## Slf2, SMC5-SMC6 complex localization factor 2, Rattus norvegicus [A0A0G2JUU2]

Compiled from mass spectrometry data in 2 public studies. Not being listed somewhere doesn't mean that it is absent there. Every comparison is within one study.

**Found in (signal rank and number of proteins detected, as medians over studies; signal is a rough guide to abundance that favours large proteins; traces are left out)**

* primitive heart tube: rank 2100 of 7100 (1 study)
* heart primordium: rank 2100 of 7200 (1 study)
* INS-1E cells: rank 5900 of 10000 (1 study)

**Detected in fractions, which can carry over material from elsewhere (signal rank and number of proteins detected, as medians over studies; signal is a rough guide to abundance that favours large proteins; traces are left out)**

* INS-1E cells, nucleus: rank 2100 of 9300 (1 study)

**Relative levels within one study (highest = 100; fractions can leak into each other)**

* fractions of INS-1E cells: nucleus 100, membranes 24, whole 13

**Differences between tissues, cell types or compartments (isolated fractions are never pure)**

* nucleus vs total lysate [Rattus norvegicus INS-1E cells]: 7.2-fold higher (n=3)